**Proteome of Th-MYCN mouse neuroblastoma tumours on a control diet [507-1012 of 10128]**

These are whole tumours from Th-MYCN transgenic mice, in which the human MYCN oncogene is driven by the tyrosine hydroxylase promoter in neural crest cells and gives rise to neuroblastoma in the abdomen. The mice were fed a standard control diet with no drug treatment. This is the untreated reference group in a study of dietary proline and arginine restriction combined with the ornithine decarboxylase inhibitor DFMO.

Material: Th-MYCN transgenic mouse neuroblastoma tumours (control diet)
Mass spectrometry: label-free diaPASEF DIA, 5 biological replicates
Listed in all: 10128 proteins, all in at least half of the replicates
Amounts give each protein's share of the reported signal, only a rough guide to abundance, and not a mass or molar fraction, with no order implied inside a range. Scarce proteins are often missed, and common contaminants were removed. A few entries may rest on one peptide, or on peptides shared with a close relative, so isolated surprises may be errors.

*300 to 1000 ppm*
Anp32b Acidic leucine-rich nuclear phosphoprotein 32 family member B
Api5 Apoptosis inhibitor 5
Apoe Apolipoprotein E
Banf1 Barrier-to-autointegration factor
Capza1 F-actin-capping protein subunit alpha-1
Cdk1 Cyclin-dependent kinase 1
Ilf2 Interleukin enhancer-binding factor 2
Ilf3 Interleukin enhancer-binding factor 3
Mcm5 DNA replication licensing factor MCM5
Mcm6 DNA replication licensing factor MCM6
Myef2 Myelin expression factor 2
Ndufs1 NADH-ubiquinone oxidoreductase 75 kDa subunit, mitochondrial
Prdx3 Thioredoxin-dependent peroxide reductase, mitochondrial
Psmc2 26S proteasome regulatory subunit 7
Psmd12 26S proteasome non-ATPase regulatory subunit 12
Psmd3 26S proteasome non-ATPase regulatory subunit 3
Sf3b1 Splicing factor 3B subunit 1
Wdr1 WD repeat-containing protein 1
Ybx1 Y-box-binding protein 1

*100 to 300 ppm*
Aars1 Alanine--tRNA ligase, cytoplasmic
Abce1 ATP-binding cassette sub-family E member 1
Acaa2 3-ketoacyl-CoA thiolase, mitochondrial
Acadl Long-chain specific acyl-CoA dehydrogenase, mitochondrial
Acadm Medium-chain specific acyl-CoA dehydrogenase, mitochondrial
Acadvl Very long-chain specific acyl-CoA dehydrogenase, mitochondrial
Acat2 Acetyl-CoA acetyltransferase, cytosolic
Acin1 Apoptotic chromatin condensation inducer in the nucleus
Acot7 Cytosolic acyl coenzyme A thioester hydrolase
Acp1 Low molecular weight phosphotyrosine protein phosphatase
Actl6a Actin-like protein 6A
Actr1a Alpha-centractin
Actr2 Actin-related protein 2
Actr3 Actin-related protein 3
Adh5 Alcohol dehydrogenase class-3
Adss2 Adenylosuccinate synthetase isozyme 2
Aifm1 Apoptosis-inducing factor 1, mitochondrial
Aimp1 Aminoacyl tRNA synthase complex-interacting multifunctional protein 1
Ak1 Adenylate kinase isoenzyme 1
Akr1a1 Aldo-keto reductase family 1 member A1
Alad Delta-aminolevulinic acid dehydratase
Aldh18a1 Delta-1-pyrroline-5-carboxylate synthase
Aldh2 Aldehyde dehydrogenase, mitochondrial
Alyreffm1 Aly/REF export factor family member 1
Ank1 Ankyrin-1
Anxa4 Annexin A4
Ap2a1 AP-2 complex subunit alpha-1
Ap2b1 AP-2 complex subunit beta
Ap2m1 AP-2 complex subunit mu
Apeh Acylamino-acid-releasing enzyme
Arcn1 Coatomer subunit delta
Arpc2 Actin-related protein 2/3 complex subunit 2
Arpc3 Actin-related protein 2/3 complex subunit 3
Asah1 Acid ceramidase
Atad3a ATPase family AAA domain-containing protein 3A
Atox1 Copper transport protein ATOX1
Atp1a1 Sodium/potassium-transporting ATPase subunit alpha-1
Atp1a2 Sodium/potassium-transporting ATPase subunit alpha-2
Atp1b3 Sodium/potassium-transporting ATPase subunit beta-3
Atp2a2 Sarcoplasmic/endoplasmic reticulum calcium ATPase 2
Atp5f1e ATP synthase F(1) complex subunit epsilon, mitochondrial
Atp5mg ATP synthase F(0) complex subunit g, mitochondrial
Atp5mk ATP synthase F(0) complex subunit k, mitochondrial
Atp6v0d1 V-type proton ATPase subunit d 1
Atp6v1a V-type proton ATPase catalytic subunit A
Atp6v1b1 V-type proton ATPase subunit B, kidney isoform
Atp6v1b2 V-type proton ATPase subunit B, brain isoform
Atp6v1h V-type proton ATPase subunit H
Bag6 Large proline-rich protein BAG6
Bax Apoptosis regulator BAX
Baz1b Tyrosine-protein kinase BAZ1B
Bclaf1 Bcl-2-associated transcription factor 1
Bgn Biglycan
Blvra Biliverdin reductase A
Bsg Basigin
Bub3 Mitotic checkpoint protein BUB3
Bzw1 eIF5-mimic protein 2
Cald1 Caldesmon 1
Calm1/Calm2/Calm3 Calmodulin-1
Calu Calumenin
Capza2 F-actin-capping protein subunit alpha-2
Carhsp1 Calcium-regulated heat stable protein 1
Casp3 Caspase-3
Cat Catalase
Cav1 Caveolin-1
Cbx3 Cbx3 protein
Cbx5 Chromobox protein homolog 5
Ccar2 Cell cycle and apoptosis regulator protein 2
Ccdc169 Coiled-coil domain-containing protein 169
Cdc37 Hsp90 co-chaperone Cdc37
Cdc42 Cell division control protein 42 homolog
Cdv3 Protein CDV3
Cenpv Centromere protein V
Ces1b Carboxylic ester hydrolase
Chd4 Chromodomain-helicase-DNA-binding protein 4
Chga Chromogranin-A
Chgb Secretogranin-1
Ckb Creatine kinase B-type
Clic4 Chloride intracellular channel protein 4
Cltb Clathrin light chain B
Clu Clusterin
Cndp2 Cytosolic non-specific dipeptidase
Cnpy2 Protein canopy homolog 2
Col1a2 Collagen alpha-2(I) chain
Col6a1 Collagen alpha-1(VI) chain
Col6a2 Collagen alpha-2(VI) chain
Col6a3 Collagen alpha-3(VI) chain
Copa Coatomer subunit alpha
Copb1 Coatomer subunit beta
Copb2 Coatomer subunit beta'
Cope Coatomer subunit epsilon
Copg1 Coatomer subunit gamma-1
Cops2 COP9 signalosome complex subunit 2
Copz1 Coatomer subunit zeta-1
Coro1a Coronin-1A
Coro1c Coronin-1C
Cotl1 Coactosin-like protein
Cox5b Cytochrome c oxidase subunit 5B, mitochondrial
Cox6b1 Cytochrome c oxidase subunit 6B1
Cp Ceruloplasmin
Cpsf6 Cleavage and polyadenylation specificity factor subunit 6
Csde1 Cold shock domain-containing protein E1
Csnk2a1 Casein kinase II subunit alpha
Ctbp1 C-terminal-binding protein 1
Ctnnbl1 Beta-catenin-like protein 1
Ctps1 CTP synthase 1
Ctsb Cathepsin B
Ctsz Cathepsin Z
Cyb5b Cytochrome b5 type B
Cyb5r3 NADH-cytochrome b5 reductase 3
Dad1 Dolichyl-diphosphooligosaccharide--protein glycosyltransferase subunit DAD1
Dbi Acyl-CoA-binding protein
Dbn1 Drebrin
Dclk1 Serine/threonine-protein kinase DCLK1
Dcps m7GpppX diphosphatase
Dctn2 Dynactin subunit 2
Dcx Neuronal migration protein doublecortin
Ddb1 DNA damage-binding protein 1
Ddc Aromatic-L-amino-acid decarboxylase
Ddx17 Probable ATP-dependent RNA helicase DDX17
Ddx19a ATP-dependent RNA helicase DDX19A
Decr1 2,4-dienoyl-CoA reductase [(3E)-enoyl-CoA-producing], mitochondrial
Dek Protein DEK
Dhx15 ATP-dependent RNA helicase DHX15
Dlat Dihydrolipoyllysine-residue acetyltransferase component of pyruvate dehydrogenase complex, mitochondrial
Dld Dihydrolipoyl dehydrogenase, mitochondrial
Dnaja1 DnaJ homolog subfamily A member 1
Dnaja2 DnaJ homolog subfamily A member 2
Dnajc9 DnaJ homolog subfamily C member 9
Dnm2 Dynamin-2
Dnmt1 DNA (cytosine-5)-methyltransferase 1
Dpp3 Dipeptidyl peptidase 3
Dpysl5 Dihydropyrimidinase-related protein 5
Drg1 Developmentally-regulated GTP-binding protein 1
Dynll1 Dynein light chain 1, cytoplasmic
Eif1a Eukaryotic translation initiation factor 1A
Eif1b Eukaryotic translation initiation factor 1b
Eif2b1 Translation initiation factor eIF2B subunit alpha
Eif2s1 Eukaryotic translation initiation factor 2 subunit 1
Eif3d Eukaryotic translation initiation factor 3 subunit D
Eif3e Eukaryotic translation initiation factor 3 subunit E
Eif3g Eukaryotic translation initiation factor 3 subunit G
Eif3h Eukaryotic translation initiation factor 3 subunit H
Eif3j2 Eukaryotic translation initiation factor 3 subunit J-B
Eif3k Eukaryotic translation initiation factor 3 subunit K
Eif4b Eukaryotic translation initiation factor 4B
Eif5 Eukaryotic translation initiation factor 5
Eif6 Eukaryotic translation initiation factor 6
Elavl3 ELAV-like protein 3
Elob Elongin-B
Eloc Elongin-C
Elp1 Elongator complex protein 1
Elp3 Elongator complex protein 3
Eno3 Beta-enolase
Epb41 Protein 4.1
Eprs1 Bifunctional glutamate/proline--tRNA ligase
Erp29 Endoplasmic reticulum resident protein 29
Etf1 Eukaryotic peptide chain release factor subunit 1
Etfa Electron transfer flavoprotein subunit alpha, mitochondrial
Ewsr1 RNA-binding protein EWS
Farsb Phenylalanine--tRNA ligase beta subunit
Fbln1 Fibulin-1
Fgl1 Fibrinogen-like protein 1
Fkbp2 Peptidyl-prolyl cis-trans isomerase FKBP2
Fxr1 RNA-binding protein FXR1
G6pdx Glucose-6-phosphate 1-dehydrogenase X
Ganab Neutral alpha-glucosidase AB
Gar1 H/ACA ribonucleoprotein complex subunit 1
Gars1 Glycine--tRNA ligase
Gcn1 Stalled ribosome sensor GCN1
Gdi1 Rab GDP dissociation inhibitor alpha
Get3 ATPase GET3
Glo1 Lactoylglutathione lyase
Glrx5 Glutaredoxin-related protein 5, mitochondrial
Glud1 Glutamate dehydrogenase 1, mitochondrial
Gm20521 Bcl-2-like protein 2
Gm43738
Gmfb Glia maturation factor beta
Gmps GMP synthase [glutamine-hydrolyzing]
Gna11 Guanine nucleotide-binding protein subunit alpha-11
Gnai2 Guanine nucleotide-binding protein G(i) subunit alpha-2
Gnas Guanine nucleotide-binding protein G(s) subunit alpha isoforms XLas
Gnl3l Guanine nucleotide-binding protein-like 3-like protein
Gpd2 Glycerol-3-phosphate dehydrogenase, mitochondrial
Gps1 COP9 signalosome complex subunit 1
Grpel1 GrpE protein homolog 1, mitochondrial
Gsn Gelsolin
Gstm1 Glutathione S-transferase Mu 1
Gstm5 Glutathione S-transferase Mu 5
Gstm7 Glutathione S-transferase Mu 7
Gstp1 Glutathione S-transferase P 1
Gstp2 Glutathione S-transferase P 2
Gtf2i General transcription factor II-I
Gtpbp4 GTP-binding protein 4
H1-0 Histone H1.0
H1f10 H1 histone family, member X
H2ac21 Histone H2A type 2-B
Hadh Hydroxyacyl-coenzyme A dehydrogenase, mitochondrial
Hars1 Histidine--tRNA ligase, cytoplasmic
Hbb-bh1 Hemoglobin subunit beta-H1
Hdgf Hepatoma-derived growth factor
Hdgfl2 Hepatoma-derived growth factor-related protein 2
Hmgb3 High mobility group protein B3
Hmgn2 Non-histone chromosomal protein HMG-17
Hnrnph1 Heterogeneous nuclear ribonucleoprotein H
Hnrnpul2 Heterogeneous nuclear ribonucleoprotein U-like protein 2
Hp1bp3 Heterochromatin protein 1-binding protein 3
Hprt1 Hypoxanthine-guanine phosphoribosyltransferase
Hspa2 Heat shock-related 70 kDa protein 2
Hyou1 Hypoxia up-regulated protein 1
Idh1 Isocitrate dehydrogenase [NADP] cytoplasmic
Idh3b Isocitrate dehydrogenase [NAD] subunit, mitochondrial
Idh3g Isocitrate dehydrogenase [NAD] subunit gamma 1, mitochondrial
Immt MICOS complex subunit Mic60
Impa1 Inositol-1-monophosphatase
Impdh1 Inosine-5'-monophosphate dehydrogenase
Ina Alpha-internexin
Ipo4 Importin-4
Ipo7 Importin-7
Iqgap1 Ras GTPase-activating-like protein IQGAP1
Isyna1 Inositol-3-phosphate synthase 1
Itgb1 Integrin beta-1
Itgb2 Integrin beta-2
Itgb3bp Centromere protein R
Itih4 Inter alpha-trypsin inhibitor, heavy chain 4
Kctd12 BTB/POZ domain-containing protein KCTD12
Khdrbs3 KH domain-containing, RNA-binding, signal transduction-associated protein 3
Khsrp Far upstream element-binding protein 2
Kif5b Kinesin-1 heavy chain
Klc1 Kinesin light chain
Kng1 Kininogen 1
Kpna2 Importin subunit alpha-1
Kpna4 Importin subunit alpha-3
Lap3 Cytosol aminopeptidase
Larp1 La-related protein 1
Lars1 Leucine--tRNA ligase, cytoplasmic
Lbr Delta(14)-sterol reductase LBR
Lman2 Vesicular integral-membrane protein VIP36
Lmnb2 Lamin-B2
Lonp1 Lon protease homolog, mitochondrial
Lrrc47 Leucine-rich repeat-containing protein 47
Lsm3 U6 snRNA-associated Sm-like protein LSm3
Lsm6 U6 snRNA-associated Sm-like protein LSm6
Lum Lumican
Lyar Cell growth-regulating nucleolar protein
Macroh2a2 Core histone macro-H2A.2
Mad2l1 Mitotic spindle assembly checkpoint protein MAD2A
Manf Mesencephalic astrocyte-derived neurotrophic factor
Maoa Amine oxidase [flavin-containing] A
Mapk1 Mitogen-activated protein kinase 1
Mapre1 Microtubule-associated protein RP/EB family member 1
Mat2a S-adenosylmethionine synthase isoform type-2
Mcm2 DNA replication licensing factor MCM2
Mcm4 DNA replication licensing factor MCM4
Mcm7 DNA replication licensing factor MCM7
Metap2 Methionine aminopeptidase 2
Mrpl12 Large ribosomal subunit protein bL12m
Mta2 Metastasis-associated protein MTA2
Mta3 Metastasis-associated protein MTA3
Mtch2 Mitochondrial carrier homolog 2
Mthfd1 C-1-tetrahydrofolate synthase, cytoplasmic
Mthfd1l Monofunctional C1-tetrahydrofolate synthase, mitochondrial
Myg1 MYG1 exonuclease
Myom2 Myomesin 2
Naa15 N(alpha)-acetyltransferase 15, NatA auxiliary subunit
Naa50 N-alpha-acetyltransferase 50
Napa Alpha-soluble NSF attachment protein
Nars1 Asparagine--tRNA ligase, cytoplasmic
Ncam1 Neural cell adhesion molecule 1
Ncbp2as2 Ncbp2 antisense 2 (head to head)
Ndufa10 NADH dehydrogenase [ubiquinone] 1 alpha subcomplex subunit 10, mitochondrial
Ndufa13 NADH dehydrogenase [ubiquinone] 1 alpha subcomplex subunit 13
Ndufa9 NADH dehydrogenase [ubiquinone] 1 alpha subcomplex subunit 9, mitochondrial
Ndufb10 NADH dehydrogenase [ubiquinone] 1 beta subcomplex subunit 10
Ndufb5 NADH dehydrogenase [ubiquinone] 1 beta subcomplex subunit 5, mitochondrial
Ndufs2 NADH dehydrogenase [ubiquinone] iron-sulfur protein 2, mitochondrial
Ndufv1 NADH dehydrogenase [ubiquinone] flavoprotein 1, mitochondrial
Ndufv2 NADH dehydrogenase [ubiquinone] flavoprotein 2, mitochondrial
Nedd8 Ubiquitin-like protein NEDD8
Nipsnap1 Protein NipSnap homolog 1
Nmral1 NmrA-like family domain-containing protein 1
Nmt1 Glycylpeptide N-tetradecanoyltransferase 1
Nop2 Nucleolar protein 1
Nop58 Nucleolar protein 58
Nsf Vesicle-fusing ATPase
Nsfl1c NSFL1 cofactor p47
Nt5dc2 5'-nucleotidase domain containing 2
Nudt21 Cleavage and polyadenylation specificity factor subunit 5
Nup93 Nuclear pore complex protein Nup93
Oat Ornithine aminotransferase, mitochondrial
Ogdh 2-oxoglutarate dehydrogenase complex component E1
Ola1 Obg-like ATPase 1
Or4c124 Olfactory receptor
Otub1 Ubiquitin thioesterase OTUB1
Pabpc4 Polyadenylate-binding protein
Pafah1b1 Platelet-activating factor acetylhydrolase IB subunit beta
Pafah1b2 Platelet-activating factor acetylhydrolase IB subunit alpha2
Pak2 Serine/threonine-protein kinase PAK 2
Parp1 Poly [ADP-ribose] polymerase
Pdap1 28 kDa heat- and acid-stable phosphoprotein
Pdcd5 Programmed cell death protein 5
Pdcd6ip Programmed cell death 6-interacting protein
Pdhb Pyruvate dehydrogenase E1 component subunit beta, mitochondrial
Pdia4 Protein disulfide-isomerase A4
Pdlim1 PDZ and LIM domain protein 1
Pdxp Chronophin
Pes1 Pescadillo homolog
Pfas Phosphoribosylformylglycinamidine synthase
Pfdn1 Prefoldin subunit 1
Pfdn2 Prefoldin subunit 2
Pfdn4 Prefoldin subunit 4
Pfdn6 Prefoldin subunit 6
Pfkl ATP-dependent 6-phosphofructokinase, liver type
Pfkp ATP-dependent 6-phosphofructokinase, platelet type
Phka1 Phosphorylase b kinase regulatory subunit alpha, skeletal muscle isoform
Plcb4 1-phosphatidylinositol 4,5-bisphosphate phosphodiesterase
Plg Plasminogen
Ppm1g Protein phosphatase 1G
Ppp1cc Serine/threonine-protein phosphatase PP1-gamma catalytic subunit
Ppp2ca Serine/threonine-protein phosphatase 2A catalytic subunit alpha isoform
Ppp2r1b Serine/threonine-protein phosphatase 2A 65 kDa regulatory subunit A beta isoform
Ppp2r2a Serine/threonine-protein phosphatase 2A 55 kDa regulatory subunit B alpha isoform
Ppp3cb Serine/threonine-protein phosphatase 2B catalytic subunit beta isoform
Prdx5 Peroxiredoxin-5, mitochondrial
Prep Prolyl endopeptidase
Prkacb cAMP-dependent protein kinase catalytic subunit beta
Prkcsh Glucosidase 2 subunit beta
Prmt5 Protein arginine N-methyltransferase 5
Prpf8 Pre-mRNA-processing-splicing factor 8
Prss3b trypsin
Psip1 PC4 and SFRS1-interacting protein
Psma2 Proteasome subunit alpha type-2
Psmb2 Proteasome subunit beta type-2
Psmb3 Proteasome subunit beta type-3
Psmb5 Proteasome subunit beta type-5
Psmc1 26S proteasome regulatory subunit 4
Psmc4 26S proteasome regulatory subunit 6B
Psmc5 26S proteasome regulatory subunit 8
Psmc6 26S proteasome regulatory subunit 10B
Psmd1 26S proteasome non-ATPase regulatory subunit 1
Psmd13 26S proteasome non-ATPase regulatory subunit 13
Psmd14 26S proteasome non-ATPase regulatory subunit 14
Psmd2 26S proteasome non-ATPase regulatory subunit 2
Psmd6 26S proteasome non-ATPase regulatory subunit 6
Psmd7 26S proteasome non-ATPase regulatory subunit 7
Psme1 Proteasome activator complex subunit 1
Psme3 Proteasome activator complex subunit 3
Pspc1 Paraspeckle component 1
Ptbp2 Polypyrimidine tract-binding protein 2
Ptpa Serine/threonine-protein phosphatase 2A activator
Puf60 Poly(U)-binding-splicing factor PUF60
Qars1 Glutamine--tRNA ligase
Rab10 Ras-related protein Rab-10
Rab1b Ras-related protein Rab-1B
Rab2a Ras-related protein Rab-2A
Rab6a Ras-related protein Rab-6A
Rac1 Ras-related C3 botulinum toxin substrate 1
Rad23b UV excision repair protein RAD23 homolog B
Rars1 Arginine--tRNA ligase, cytoplasmic
Rbbp4 Histone-binding protein RBBP4
Rbm3 RNA-binding protein 3
Rbm39 RNA-binding protein 39
Rcn1 Reticulocalbin-1
Rnps1 RNA-binding protein with serine-rich domain 1
Rpa1 Replication protein A 70 kDa DNA-binding subunit
Rpl14 Large ribosomal subunit protein eL14
Rpl22l1 Ribosomal protein eL22-like 1
Rpl36a Large ribosomal subunit protein eL42
Rps15 Small ribosomal subunit protein uS19
Rps17 Small ribosomal subunit protein eS17
Rps27 Small ribosomal subunit protein eS27
Rrm1 Ribonucleoside-diphosphate reductase large subunit
Rrs1 Ribosome biogenesis regulatory protein homolog
Rtcb RNA-splicing ligase RtcB homolog
Rtn1 Reticulon-1
Rtn4 Reticulon-4
RTRAF RNA transcription, translation and transport factor protein
Rufy3 Protein RUFY3
Sae1 SUMO-activating enzyme subunit 1
Sec11a Signal peptidase complex catalytic subunit SEC11A
Sec61b Protein transport protein Sec61 subunit beta
Sec61g Protein transport protein Sec61 subunit gamma
Septin11 Septin-11
Septin2 Septin-2
Septin7 Septin
Septin9 Septin-9
Serpina1d Alpha-1-antitrypsin 1-4
Serpinc1 Antithrombin-III
Serpinh1 Serpin H1
Sf1 Splicing factor 1
Sf3a3 Splicing factor 3A subunit 3
Sf3b2 Splicing factor 3B subunit 2
Sgta Small glutamine-rich tetratricopeptide repeat-containing protein alpha
Sh3bgrl Adapter Sh3bgrl
Shmt2 Serine hydroxymethyltransferase, mitochondrial
Skic3 Superkiller complex protein 3
Skp1 S-phase kinase-associated protein 1
Slc25a11 Mitochondrial 2-oxoglutarate/malate carrier protein
Slc25a12 Electrogenic aspartate/glutamate antiporter SLC25A12, mitochondrial
Slc3a2 Amino acid transporter heavy chain SLC3A2
Smarca1 SWI/SNF-related matrix-associated actin-dependent regulator of chromatin subfamily A member 1
Smarca4 SWI/SNF-related matrix-associated actin-dependent regulator of chromatin subfamily A member 4
Smarca5 SWI/SNF-related matrix-associated actin-dependent regulator of chromatin subfamily A member 5
Smarcc2 SWI/SNF related, matrix associated, actin dependent regulator of chromatin, subfamily c, member 2
Smarce1 SWI/SNF-related matrix-associated actin-dependent regulator of chromatin subfamily E member 1
Smc1a Structural maintenance of chromosomes protein 1A
Smc2 Structural maintenance of chromosomes protein 2
Smc4 Structural maintenance of chromosomes protein 4
Snrnp200 U5 small nuclear ribonucleoprotein 200 kDa helicase
Snrnp40 U5 small nuclear ribonucleoprotein 40 kDa protein
Snrnp70 U1 small nuclear ribonucleoprotein 70 kDa
Snrpa U1 small nuclear ribonucleoprotein A
Snrpa1 U2 small nuclear ribonucleoprotein A'
Snrpd1 Small nuclear ribonucleoprotein Sm D1
Snrpe Small nuclear ribonucleoprotein E
Snx1 Sorting nexin-1
Sod2 Superoxide dismutase [Mn], mitochondrial
Sptb Spectrin beta chain
Srrt Serrate RNA effector molecule homolog
Srsf10 Serine/arginine-rich splicing factor 10
Srsf11 Serine and arginine-rich splicing factor 11
Srsf5 Serine/arginine-rich splicing factor 5
Ssr1 Translocon-associated protein subunit alpha
Ssr4 Translocon-associated protein subunit delta
Stoml2 Stomatin-like protein 2, mitochondrial
Strap Serine-threonine kinase receptor-associated protein
Stt3a Dolichyl-diphosphooligosaccharide--protein glycosyltransferase subunit STT3A
Stxbp1 Syntaxin-binding protein 1
Sucla2 Succinate--CoA ligase [ADP-forming] subunit beta, mitochondrial
Supt16h FACT complex subunit SPT16
Tagln Transgelin
Tars1 Threonine--tRNA ligase 1, cytoplasmic
Tbca Tubulin-specific chaperone A
Tcea1 Transcription elongation factor A protein 1
Tecr Very-long-chain enoyl-CoA reductase
Tgm2 Protein-glutamine gamma-glutamyltransferase 2
Thop1 Thimet oligopeptidase
Thrap3 Thyroid hormone receptor-associated protein 3
Thumpd1 THUMP domain-containing protein 1
Timm50 Mitochondrial import inner membrane translocase subunit TIM50
Tln1 Talin-1
Tma7 Translation machinery-associated protein 7
Tmed10 Transmembrane emp24 domain-containing protein 10
Tnfrsf21 Tumor necrosis factor receptor superfamily member 21
Tnnt3 Troponin T, fast skeletal muscle
Tnpo1 Transportin-1
Tomm34 Mitochondrial import receptor subunit TOM34
Tomm40 Mitochondrial import receptor subunit TOM40 homolog
Tomm70 Mitochondrial import receptor subunit TOM70
Top2a DNA topoisomerase 2-alpha
Tpp2 Tripeptidyl-peptidase 2
Tpr Nucleoprotein TPR
Tra2a Transformer-2 protein homolog alpha
Tra2b Transformer-2 protein homolog beta
Trmt112 Multifunctional methyltransferase subunit TRM112-like protein
Tsn Translin
Tuba4a Tubulin alpha-4A chain
Tubb1 Tubulin beta-1 chain
Tubb4a Tubulin beta-4A chain
Tubb6 Tubulin beta-6 chain
Txndc17 Thioredoxin domain-containing protein 17
Txnl1 Thioredoxin-like protein 1
U2af1 Splicing factor U2AF 35 kDa subunit
Uba2 SUMO-activating enzyme subunit 2
Ubap2l Ubiquitin-associated protein 2-like
Ube2d2 Ubiquitin-conjugating enzyme E2 D2
Ube2k Ubiquitin-conjugating enzyme E2 K
Ube2m NEDD8-conjugating enzyme Ubc12
Ube3a Ubiquitin-protein ligase E3A
Ubqln2 Ubiquilin-2
Ucp1 Mitochondrial brown fat uncoupling protein 1
Uggt1 UDP-glucose:glycoprotein glucosyltransferase 1
Umps Uridine 5'-monophosphate synthase
Upf1 Regulator of nonsense transcripts 1
Uqcr10 Cytochrome b-c1 complex subunit 9
Uqcrb Cytochrome b-c1 complex subunit 7
Uqcrc2 Cytochrome b-c1 complex subunit 2, mitochondrial
Usp14 Ubiquitin carboxyl-terminal hydrolase 14
Vat1 Synaptic vesicle membrane protein VAT-1 homolog
Vcl Vinculin
Vps35 Vacuolar protein sorting-associated protein 35
Vtn Vitronectin
Wdr43 WD repeat-containing protein 43
Wdr77 Methylosome protein WDR77
Xpo1 Exportin-1
Ybx3 Y-box-binding protein 3
Znf593 Zinc finger protein 593